arnT, Undecaprenyl phosphate-alpha-4-amino-4-deoxy-L-arabinose arabinosyl transferase, Escherichia coli

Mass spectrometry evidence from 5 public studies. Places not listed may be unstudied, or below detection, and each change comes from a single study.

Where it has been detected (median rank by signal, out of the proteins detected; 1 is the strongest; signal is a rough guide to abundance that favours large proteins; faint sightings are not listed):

* cultured cells (Escherichia coli with Piromyces finnis) — no. 940 of 1600 (1 study)
* cultured cells — no. 1400 of 2100 (3 studies, 860 to 1400)
* biofilm — no. 1700 of 2500 (1 study)

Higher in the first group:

* cystobactamid-resistant mutant vs wild type [Escherichia coli clinical isolate 2 cultured to early stationary phase]: 2.4-fold (n=4)

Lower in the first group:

* aerobic vs anaerobic growth, wild type [uropathogenic Escherichia coli CFT073 cells grown in MOPS glucose minimal medium]: 1.9-fold (n=3)